Schizosaccharomyces pombe Ubiquitin-conjugating enzyme E2 13 (ubc13)

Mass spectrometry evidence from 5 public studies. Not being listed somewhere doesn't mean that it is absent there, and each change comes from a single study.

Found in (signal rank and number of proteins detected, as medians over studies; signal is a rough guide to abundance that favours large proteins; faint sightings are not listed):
- cultured cells — rank 820 of 2400 (3 studies, 720 to 960)

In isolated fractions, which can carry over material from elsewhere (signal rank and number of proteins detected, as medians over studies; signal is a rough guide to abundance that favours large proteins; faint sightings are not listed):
- cultured cells, culture medium — rank 740 of 2800 (1 study)

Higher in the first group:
- Schizosaccharomyces pombe whole-cell lysates | phosphate-free medium for 4 h vs before starvation | 1.3×
- Schizosaccharomyces pombe whole-cell lysates | phosphate-free medium for 8 h vs before starvation | 1.7×
- Schizosaccharomyces pombe whole-cell lysates | phosphate-free medium for 12 h vs before starvation | 1.8×
- Schizosaccharomyces pombe whole-cell lysates | phosphate-free medium for 24 h vs before starvation | 1.8×

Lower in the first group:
- fission yeast p41-nmt1:slp1 cells grown in EMM | thiamine (4 h, slp1 repression) vs 0 h | 1.6× (n=4)
- fission yeast p41-nmt1:slp1 cells grown in EMM | thiamine (5 h, slp1 repression) vs 0 h | 1.8× (n=4)
- fission yeast p41-nmt1:slp1 cells grown in EMM | thiamine (6 h, slp1 repression) vs 0 h | 2× (n=4)